10-formyltetrahydrofolate dehydrogenase (ALDH1L1), Cavia porcellus

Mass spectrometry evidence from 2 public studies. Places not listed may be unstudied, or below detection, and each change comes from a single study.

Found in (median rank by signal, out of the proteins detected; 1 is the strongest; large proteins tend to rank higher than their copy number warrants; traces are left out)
• retina; no. 480 of 6600 (1 study)
• choroid; no. 1700 of 6700 (1 study)
• sclera; no. 3700 of 6100 (1 study)

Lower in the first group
• left ventricle free wall of guinea pig hearts | aortic constriction plus isoproterenol heart failure vs sham control | 1.8-fold (n=4)